RPS27L 40S ribosomal protein S27 in Gallus gallus [A0A3Q2TV39]

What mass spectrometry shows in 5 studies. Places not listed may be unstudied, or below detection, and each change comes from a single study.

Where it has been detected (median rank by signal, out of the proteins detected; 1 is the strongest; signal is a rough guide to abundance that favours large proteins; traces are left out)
brain	no. 410 of 6300 (1 study)
liver	no. 690 of 3300 (2 studies, 570 to 820)
skeletal muscle	no. 680 of 1000 (1 study)
DT40 cells	no. 1600 of 5100 (2 studies, 480 to 2800)

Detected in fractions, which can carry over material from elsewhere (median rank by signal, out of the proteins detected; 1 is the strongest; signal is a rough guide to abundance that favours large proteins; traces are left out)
DT40 cells, chromatin	no. 400 of 4200 (1 study)